**Drosophila melanogaster Grip71, Grip71**

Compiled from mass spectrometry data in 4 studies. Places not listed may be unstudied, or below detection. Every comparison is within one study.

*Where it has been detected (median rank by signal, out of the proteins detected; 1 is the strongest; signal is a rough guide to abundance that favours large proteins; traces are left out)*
- prepupa — rank 3600 of 6900 (1 study)
- larva — rank 3400 of 5000 (1 study)

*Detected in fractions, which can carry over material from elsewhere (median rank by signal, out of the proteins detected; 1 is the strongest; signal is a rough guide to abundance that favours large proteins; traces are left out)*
- embryo, nucleus — rank 850 of 3600 (1 study)

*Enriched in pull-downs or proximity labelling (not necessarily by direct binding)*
- NTAP-Ph pull-down vs mock pull-down — anti-protein A pull-downs from cryo-milled Drosophila melanogaster embryos — 3.5-fold (n=3)
- Shu-FLAG pull-down vs luciferase-FLAG pull-down — anti-FLAG pull-downs from Drosophila melanogaster OSCs expressing Shu-FLAG vs anti-FLAG pull-downs from Drosophila melanogaster OSCs expressing luciferase-FLAG — 2.6-fold (n=3)